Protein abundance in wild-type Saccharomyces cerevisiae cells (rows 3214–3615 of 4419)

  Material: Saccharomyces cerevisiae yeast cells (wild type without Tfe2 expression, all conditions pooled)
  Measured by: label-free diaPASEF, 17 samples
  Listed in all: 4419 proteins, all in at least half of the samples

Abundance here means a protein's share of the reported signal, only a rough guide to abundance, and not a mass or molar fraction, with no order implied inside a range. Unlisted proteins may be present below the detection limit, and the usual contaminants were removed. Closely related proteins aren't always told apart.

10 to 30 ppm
  AAD16 (Putative aryl-alcohol dehydrogenase AAD16)
  ACK1 (Activator of C kinase protein 1)
  AEP1 (ATPase expression protein 1, mitochondrial)
  AGC1 (Mitochondrial aspartate-glutamate transporter AGC1)
  AGP2 (General amino acid permease AGP2)
  AI2 (Putative COX1/OXI3 intron 2 protein)
  AI4 (Intron-encoded DNA endonuclease aI4)
  AIM19 (Altered inheritance of mitochondria protein 19, mitochondrial)
  AIM22 (Putative lipoate-protein ligase A)
  AIM23 (Altered inheritance of mitochondria protein 23, mitochondrial)
  AIM34 (Altered inheritance of mitochondria protein 34, mitochondrial)
  AIR1 (Protein AIR1)
  ALG14 (UDP-N-acetylglucosamine transferase subunit ALG14)
  ALG8 (Dolichyl pyrophosphate Glc1Man9GlcNAc2 alpha-1,3-glucosyltransferase)
  ALR1 (Magnesium transporter ALR1)
  APC11 (Anaphase-promoting complex subunit 11)
  ARI1 (NADPH-dependent aldehyde reductase ARI1)
  ARP6 (Actin-like protein ARP6)
  ASK1 (DASH complex subunit ASK1)
  AST1 (Protein AST1)
  ATF2 (Alcohol O-acetyltransferase 2)
  ATG1 (Serine/threonine-protein kinase ATG1)
  ATG2 (Autophagy-related protein 2)
  ATG22 (Autophagy-related protein 22)
  ATG23 (Autophagy-related protein 23)
  ATG26 (Sterol 3-beta-glucosyltransferase)
  ATG8 (Autophagy-related protein 8)
  ATH1 (Periplasmic acid trehalase ATH1)
  ATO2 (Ammonia transport outward protein 2)
  ATP25 (ATPase synthesis protein 25, mitochondrial)
  AXL1 (Putative protease AXL1)
  AXL2 (Axial budding pattern protein 2)
  AZF1 (Transcription factor AZF1)
  BEM3 (GTPase-activating protein BEM3)
  BIG1 (Protein BIG1)
  BNA2 (Indoleamine 2,3-dioxygenase)
  BOL1 (BolA-like protein 1)
  BRL1 (Nucleus export protein BRL1)
  BRR6 (Nucleus export protein BRR6)
  BSP1 (F-actin capping regulator BSP1)
  BUB2 (Mitotic check point protein BUB2)
  BUB3 (Spindle assembly checkpoint protein BUB3)
  BUD16 (Putative pyridoxal kinase BUD16)
  BUD7 (Bud site selection protein 7)
  CAF120 (CCR4-NOT transcriptional complex subunit CAF120)
  CAK1 (Serine/threonine-protein kinase CAK1)
  CCW12 (Covalently-linked cell wall protein 12)
  CDC36 (General negative regulator of transcription subunit 2)
  CDC45 (Cell division control protein 45)
  CDC5 (Cell cycle serine/threonine-protein kinase CDC5/MSD2)
  CEF1 (Pre-mRNA-splicing factor CEF1)
  CEM1 (3-oxoacyl-[acyl-carrier-protein] synthase homolog)
  CEP3 (Centromere DNA-binding protein complex CBF3 subunit B)
  CGR1 (rRNA-processing protein CGR1)
  CIN4 (GTP-binding protein CIN4)
  CLB3 (G2/mitotic-specific cyclin-3)
  CMC1 (COX assembly mitochondrial protein)
  COG6 (Conserved oligomeric Golgi complex subunit 6)
  COG8 (Conserved oligomeric Golgi complex subunit 8)
  COQ11 (MIOREX complex component 2)
  COS6 (Protein COS6)
  COS8 (Protein COS8)
  CRD1 (Cardiolipin synthase (CMP-forming))
  CRM2 (Homeostatic regulator of DAG)
  CSM3 (Chromosome segregation in meiosis protein 3)
  CST26 (2-acyl-1-lysophosphatidylinositol acyltransferase)
  CTF18 (Chromosome transmission fidelity protein 18)
  CTK3 (CTD kinase subunit gamma)
  CUS1 (Cold sensitive U2 snRNA suppressor 1)
  CWC2 (Pre-mRNA-splicing factor CWC2)
  CWC25 (Pre-mRNA-splicing factor CWC25)
  DAL81 (Transcriptional activator protein DAL81)
  DAS1 (F-box protein DAS1)
  DBP1 (ATP-dependent RNA helicase DBP1)
  DBR1 (Lariat debranching enzyme)
  DCC1 (Sister chromatid cohesion protein DCC1)
  DCK1 (DOCK-like protein 1)
  DEP1 (Transcriptional regulatory protein DEP1)
  DGR2 (2-deoxy-glucose resistant protein 2)
  DHR2 (Probable ATP-dependent RNA helicase DHR2)
  DIA1 (Protein DIA1)
  DIB1 (Spliceosomal protein DIB1)
  DIE2 (Dol-P-Glc:Glc(2)Man(9)GlcNAc(2)-PP-Dol alpha-1,2-glucosyltransferase)
  DOS2 (Protein DOS2)
  DSF2 (Protein DSF2)
  DSS1 (Exoribonuclease II, mitochondrial)
  DUS4 (tRNA-dihydrouridine(20a/20b) synthase [NAD(P)+])
  DYN2 (Dynein light chain 1, cytoplasmic)
  EAF1 (Chromatin modification-related protein EAF1)
  ECM10 (Heat shock protein SSC3, mitochondrial)
  ECM2 (Pre-mRNA-splicing factor SLT11)
  ECM22 (Sterol regulatory element-binding protein ECM22)
  ECM30 (Protein ECM30)
  ECM5 (Protein ECM5)
  ENV11 (Late endosome and vacuole interface protein 11)
  ENV7 (Serine/threonine-protein kinase ENV7)
  ERG29 (Ergosterol biosynthesis protein 29)
  ERP3 (Protein ERP3)
  ERP5 (Protein ERP5)
  ESBP6 (Uncharacterized transporter ESBP6)
  EXG2 (Glucan 1,3-beta-glucosidase 2)
  FAB1 (1-phosphatidylinositol 3-phosphate 5-kinase FAB1)
  FAD1 (Flavin adenine dinucleotide synthase)
  FAR1 (Cyclin-dependent kinase inhibitor FAR1)
  FAR3 (Factor arrest protein 3)
  FET4 (Low-affinity Fe(2+) transport protein)
  FIP1 (Pre-mRNA polyadenylation factor FIP1)
  FLC1 (Flavin carrier protein 1)
  FMP27 (Protein FMP27, mitochondrial)
  FMP30 (N-acyl-phosphatidylethanolamine-hydrolyzing phospholipase D, mitochondrial)
  FOB1 (DNA replication fork-blocking protein FOB1)
  FYV8 (Protein FYV8)
  FZF1 (Zinc finger protein FZF1)
  GAL11 (Mediator of RNA polymerase II transcription subunit 15)
  GDS1 (Protein GDS1)
  GIS4 (Protein GIS4)
  GLE1 (mRNA export factor GLE1)
  GPM3 (Phosphoglycerate mutase 3)
  GRC3 (Polynucleotide 5'-hydroxyl-kinase GRC3)
  GRS2 (Glycine--tRNA ligase 2)
  GTT3 (Glutathione transferase 3)
  GYL1 (Probable GTPase-activating protein GYL1)
  GYP8 (GTPase-activating protein GYP8)
  HAA1 (Transcriptional activator HAA1)
  HAL9 (Halotolerance protein 9)
  HIF1 (HAT1-interacting factor 1)
  HIR1 (Protein HIR1)
  HIR3 (Histone transcription regulator 3)
  HOS1 (Histone deacetylase HOS1)
  HOS4 (Protein HOS4)
  HPA2 (Histone acetyltransferase HPA2)
  HRT3 (F-box protein HRT3)
  HSF1 (Heat shock transcription factor)
  HSH155 (U2 snRNP component HSH155)
  HSH49 (Protein HSH49)
  HUL5 (E3 ubiquitin-protein ligase HUL5)
  HYM1 (Protein HYM1)
  IBD2 (Protein IBD2)
  IDS2 (IME2-dependent-signaling protein)
  IES4 (Ino eighty subunit 4)
  IML1 (Vacuolar membrane-associated protein IML1)
  IMP1 (Mitochondrial inner membrane protease subunit 1)
  INP1 (Inheritance of peroxisomes protein 1)
  IOC4 (ISWI one complex protein 4)
  IRC20 (Uncharacterized ATP-dependent helicase IRC20)
  ISA1 (Iron-sulfur assembly protein 1)
  IST1 (Vacuolar protein sorting-associated protein IST1)
  ISY1 (Pre-mRNA-splicing factor ISY1)
  ITR2 (Myo-inositol transporter 2)
  JLP2 (Protein JLP2)
  KAP120 (Importin beta-like protein KAP120)
  KAP122 (Importin beta-like protein KAP122)
  KAR3 (Kinesin-like protein KAR3)
  KCC4 (Probable serine/threonine-protein kinase KCC4)
  KDX1 (Serine/threonine-protein kinase KDX1)
  KEL2 (Kelch repeat-containing protein 2)
  KIN4 (Serine/threonine-protein kinase KIN4)
  KIP2 (Kinesin-like protein KIP2)
  KRE28 (Outer kinetochore KNL1 complex subunit KRE28)
  KSP1 (Serine/threonine-protein kinase KSP1)
  KTR7 (Probable mannosyltransferase KTR7)
  LDH1 (Lipid droplet hydrolase 1)
  LMO1 (ELMO family protein LMO1)
  LPL1 (Lipid droplet phospholipase 1)
  LRG1 (Rho-GTPase-activating protein LRG1)
  LRP1 (Exosome complex protein LRP1)
  LRS4 (Monopolin complex subunit LRS4)
  LSM3 (LSM complex subunit LSM3)
  MAG2 (E3 ubiquitin-protein ligase MAG2)
  MAK32 (Protein MAK32)
  MBP1 (Transcription factor MBP1)
  MCH4 (Probable transporter MCH4)
  MCM10 (Minichromosome maintenance protein 10)
  MDJ2 (Mitochondrial DnaJ homolog 2)
  MDM31 (Mitochondrial distribution and morphology protein 31)
  MEC1 (Serine/threonine-protein kinase MEC1)
  MED1 (Mediator of RNA polymerase II transcription subunit 1)
  MED8 (Mediator of RNA polymerase II transcription subunit 8)
  MET2 (Homoserine O-acetyltransferase)
  MKS1 (Negative regulator of RAS-cAMP pathway)
  MLH1 (DNA mismatch repair protein MLH1)
  MME1 (Mitochondrial magnesium exporter 1)
  MMP1 (S-methylmethionine permease 1)
  MMR1 (Mitochondrial MYO2 receptor-related protein 1)
  MMS1 (E3 ubiquitin-protein ligase linker protein MMS1)
  MNL2 (Putative endoplasmic reticulum mannosidase MNL2)
  MOB2 (CBK1 kinase activator protein MOB2)
  MPE1 (Protein MPE1)
  MPS3 (Spindle pole body assembly component MPS3)
  MPT5 (Suppressor protein MPT5)
  MRC1 (Mediator of replication checkpoint protein 1)
  MRL1 (Mannose 6-phosphate receptor-like protein 1)
  MRM2 (rRNA methyltransferase 2, mitochondrial)
  MRS3 (Mitochondrial RNA-splicing protein MRS3)
  MSB1 (Morphogenesis-related protein MSB1)
  MSH1 (DNA mismatch repair protein MSH1, mitochondrial)
  MSI1 (Histone-binding protein MSI1)
  MSL1 (U2 small nuclear ribonucleoprotein B'')
  MSL5 (Branchpoint-bridging protein)
  MSN2 (Zinc finger protein MSN2)
  MSN4 (Zinc finger protein MSN4)
  MSS18 (Protein MSS18)
  MSS4 (Phosphatidylinositol 4-phosphate 5-kinase MSS4)
  MTF1 (Mitochondrial transcription factor 1)
  MTM1 (Mitochondrial carrier protein MTM1)
  MTR2 (mRNA transport regulator MTR2)
  NCB2 (Negative cofactor 2 complex subunit beta)
  NCS6 (Cytoplasmic tRNA 2-thiolation protein 1)
  NDC80 (Kinetochore protein NDC80)
  NGG1 (SAGA complex subunit NGG1)
  NIT2 (Deaminated glutathione amidase)
  NOC4 (Nucleolar complex protein 4)
  NPR2 (Nitrogen permease regulator 2)
  NPR3 (Nitrogen permease regulator 3)
  NRK1 (Nicotinamide riboside kinase)
  NUD1 (Protein NUD1)
  NUP49 (Nucleoporin NUP49/NSP49)
  NUP85 (Nucleoporin NUP85)
  OCA4 (Protein OCA4)
  ORC1 (Origin recognition complex subunit 1)
  PDC2 (Protein PDC2)
  PDC6 (Pyruvate decarboxylase isozyme 3)
  PEP12 (Syntaxin PEP12)
  PER33 (Pore and endoplasmic reticulum protein of 33 kDa)
  PET494 (COX3 mRNA-specific translational activator PET494)
  PFS2 (Polyadenylation factor subunit 2)
  PHO2 (Regulatory protein PHO2)
  PIB1 (E3 ubiquitin-protein ligase PIB1)
  PIF1 (ATP-dependent DNA helicase PIF1)
  PKP2 ([Pyruvate dehydrogenase (acetyl-transferring)] kinase 2, mitochondrial)
  PLB3 (Lysophospholipase 3)
  PMD1 (Negative regulator of sporulation PMD1)
  PMT3 (Dolichyl-phosphate-mannose--protein mannosyltransferase 3)
  POC4 (Proteasome chaperone 4)
  POR2 (Non-selective voltage-gated ion channel 2)
  PPN2 (Zinc-dependent endopolyphosphatase)
  PRK1 (Actin-regulating kinase PRK1)
  PRP22 (Pre-mRNA-splicing factor ATP-dependent RNA helicase PRP22)
  PRP24 (U4/U6 snRNA-associated-splicing factor PRP24)
  PRP3 (U4/U6 small nuclear ribonucleoprotein PRP3)
  PRP9 (Pre-mRNA-splicing factor PRP9)
  PRR1 (Serine/threonine-protein kinase PRR1)
  PSF1 (DNA replication complex GINS protein PSF1)
  PSF2 (DNA replication complex GINS protein PSF2)
  PSO2 (DNA cross-link repair protein PSO2/SNM1)
  PTK1 (Serine/threonine-protein kinase PTK1/STK1)
  PTP1 (Tyrosine-protein phosphatase 1)
  PTR3 (SPS-sensor component PTR3)
  PUT1 (Proline dehydrogenase, mitochondrial)
  PUT3 (Proline utilization trans-activator)
  PXL1 (Paxillin-like protein 1)
  RAD26 (DNA repair and recombination protein RAD26)
  RAD30 (DNA polymerase eta)
  RAD33 (DNA repair protein RAD33)
  RAV2 (Regulator of V-ATPase in vacuolar membrane protein 2)
  RAX1 (Bud site selection protein RAX1)
  RCM1 (25S rRNA (cytosine(2278)-C(5))-methyltransferase)
  RCY1 (Recyclin-1)
  RDS2 (Regulator of drug sensitivity 2)
  REP2 (Partitioning protein REP2)
  RFM1 (Repression factor of MSEs protein 1)
  RGA1 (Rho-type GTPase-activating protein 1)
  RGC1 (Regulator of the glycerol channel 1)
  RGP1 (Guanine nucleotide exchange factor subunit RGP1)
  RIM11 (Serine/threonine-protein kinase RIM11/MSD1)
  RIT1 (tRNA A64-2'-O-ribosylphosphate transferase)
  RLM1 (Transcription factor RLM1)
  RMD5 (E3 ubiquitin-protein ligase RMD5)
  RMD8 (Sporulation protein RMD8)
  RME1 (Zinc finger protein RME1)
  RNH201 (Ribonuclease H2 subunit A)
  RPA14 (DNA-directed RNA polymerase I subunit RPA14)
  RPH1 (DNA damage-responsive transcriptional repressor RPH1)
  RRG8 (Required for respiratory growth protein 8, mitochondrial)
  RRP7 (Ribosomal RNA-processing protein 7)
  RRP8 (25S rRNA (adenine(645)-N(1))-methyltransferase)
  RSA1 (Ribosome assembly 1 protein)
  SAF1 (SCF-associated factor 1)
  SDC1 (COMPASS component SDC1)
  SDS3 (Transcriptional regulatory protein SDS3)
  SDT1 (Suppressor of disruption of TFIIS)
  SEC39 (Protein transport protein SEC39)
  SEC9 (Protein transport protein SEC9)
  SEN34 (tRNA-splicing endonuclease subunit SEN34)
  SET3 (SET domain-containing protein 3)
  SGF29 (SAGA complex subunit SGF29)
  SIP1 (SNF1 protein kinase subunit beta-1)
  SIP5 (Protein SIP5)
  SKN1 (Beta-glucan synthesis-associated protein SKN1)
  SKO1 (CRE-binding bZIP protein SKO1)
  SLM3 (Mitochondrial tRNA-specific 2-thiouridylase 1)
  SLY41 (Uncharacterized transporter SLY41)
  SMC4 (Structural maintenance of chromosomes protein 4)
  SMF1 (Manganese transporter SMF1)
  SMF3 (Iron transporter SMF3)
  SNF8 (Vacuolar-sorting protein SNF8)
  SNX41 (Sorting nexin-41)
  SOP4 (Protein SOP4)
  SPC97 (Spindle pole body component SPC97)
  SPT21 (Protein SPT21)
  SPT23 (Protein SPT23)
  SPT3 (SAGA complex subunit SPT3)
  SRB4 (Mediator of RNA polymerase II transcription subunit 17)
  SRB5 (Mediator of RNA polymerase II transcription subunit 18)
  SRS2 (ATP-dependent DNA helicase SRS2)
  SRX1 (Sulfiredoxin)
  STE5 (Protein STE5)
  STE7 (Serine/threonine-protein kinase STE7)
  STP3 (Zinc finger protein STP3)
  STR3 (Cystathionine beta-lyase)
  SUN4 (Probable secreted beta-glucosidase SUN4)
  SUT1 (Sterol uptake protein 1)
  SUV3 (ATP-dependent RNA helicase SUV3, mitochondrial)
  SWD1 (COMPASS component SWD1)
  SWD3 (COMPASS component SWD3)
  SWI4 (Regulatory protein SWI4)
  SYC1 (Protein SYC1)
  TAD1 (tRNA-specific adenosine deaminase 1)
  TAF2 (Transcription initiation factor TFIID subunit 2)
  TAF8 (Transcription initiation factor TFIID subunit 8)
  TAF9 (SAGA complex/transcription factor TFIID complex subunit TAF9)
  TAH1 (TPR repeat-containing protein associated with Hsp90)
  TAH18 (NADPH-dependent diflavin oxidoreductase 1)
  TAP42 (Type 2A phosphatase-associated protein 42)
  TAT1 (Valine/tyrosine/tryptophan amino-acid permease 1)
  TDA1 (Serine/threonine-protein kinase TDA1)
  TDA11 (Topoisomerase I damage affected protein 11)
  TDA2 (Topoisomerase I damage affected protein 2)
  TEX1 (Protein TEX1)
  TFA1 (Transcription initiation factor IIE subunit alpha)
  TFB3 (RNA polymerase II transcription factor B subunit 3)
  TFB4 (General transcription and DNA repair factor IIH subunit TFB4)
  TGL3 (Triacylglycerol lipase 3)
  TGL4 (Triacylglycerol lipase 4)
  THG1 (tRNA(His) guanylyltransferase)
  THI7 (Thiamine transporter)
  THP3 (Protein THP3)
  TMA23 (Protein TMA23)
  TMN2 (Transmembrane 9 superfamily member 2)
  TOD6 (Transcriptional regulatory protein TOD6)
  TOP3 (DNA topoisomerase 3)
  TPK3 (cAMP-dependent protein kinase type 3)
  TRE1 (Uncharacterized protein TRE1)
  TRM9 (tRNA (carboxymethyluridine(34)-5-O)-methyltransferase)
  TRS23 (Trafficking protein particle complex subunit 23)
  TRS85 (Trafficking protein particle complex III-specific subunit 85)
  TUB4 (Tubulin gamma chain)
  TVP18 (Golgi apparatus membrane protein TVP18)
  TY1B-GR1 (Transposon Ty1-GR1 Gag-Pol polyprotein)
  TY1B-MR1 (Transposon Ty1-MR1 Gag-Pol polyprotein)
  UBC5 (Ubiquitin-conjugating enzyme E2-16 kDa)
  UBP5 (Ubiquitin carboxyl-terminal hydrolase 5)
  UBX6 (UBX domain-containing protein 6)
  UME6 (Transcriptional regulatory protein UME6)
  USE1 (Protein transport protein USE1)
  VAC7 (Vacuolar segregation protein 7)
  VAM3 (Syntaxin VAM3)
  VAM7 (Vacuolar morphogenesis protein 7)
  VFA1 (VPS4-associated protein 1)
  VHR1 (Transcription factor VHR1)
  VPS20 (Vacuolar protein sorting-associated protein 20)
  VPS54 (Vacuolar protein sorting-associated protein 54)
  VPS71 (Vacuolar protein sorting-associated protein 71)
  VPS72 (Vacuolar protein sorting-associated protein 72)
  XRS2 (DNA repair protein XRS2)
  YBR225W (Uncharacterized protein YBR225W)
  YBR241C (Probable metabolite transport protein YBR241C)
  YCG1 (Condensin complex subunit 3)
  YDR131C (F-box protein YDR131C)
  YER079W (Uncharacterized protein YER079W)
  YGR237C (Uncharacterized protein YGR237C)
  YHC1 (U1 small nuclear ribonucleoprotein C)
  YHL018W (Putative pterin-4-alpha-carbinolamine dehydratase)
  YIP5 (Protein YIP5)
  YJL016W (Uncharacterized protein YJL016W)
  YJL070C (Inactive deaminase YJL070C)
  YJR107C-A (Uncharacterized protein YJR107C-A)
  YJR124C (Uncharacterized membrane protein YJR124C)
  YKL063C (Uncharacterized protein YKL063C)
  YKL100C (Probable intramembrane protease YKL100C)
  YKU80 (ATP-dependent DNA helicase II subunit 2)
  YLR149C (Uncharacterized protein YLR149C)
  YLR283W (Uncharacterized protein YLR283W, mitochondrial)
  YLR326W (Uncharacterized membrane protein YLR326W)
  YML096W (Asparagine synthetase domain-containing protein YML096W)
  YMR262W (Uncharacterized deoxyribonuclease YMR262W)
  YND1 (Golgi apyrase)
  YNL050C (Uncharacterized protein YNL050C)
  YNL320W (Uncharacterized membrane protein YNL320W)
  YOR385W (Uncharacterized protein YOR385W)
  YPL107W (UPF0651 protein YPL107W, mitochondrial)
  YPL113C (Putative 2-hydroxyacid dehydrogenase YPL113C)
  YPL245W (Uncharacterized protein YPL245W)
  YPS7 (Aspartic proteinase yapsin-7)
  YPT11 (GTP-binding protein YPT11)
  YRF1-1/YRF1-5/YRF1-8 (Y' element ATP-dependent helicase protein 1 copy 1)
  YSC84 (Protein YSC84)
  YTA6 (Probable 26S proteasome subunit YTA6)
  YUR1 (Probable mannosyltransferase YUR1)
  ZDS2 (Protein ZDS2)
  ZPS1 (Protein ZPS1)
  ZRT1 (Zinc-regulated transporter 1)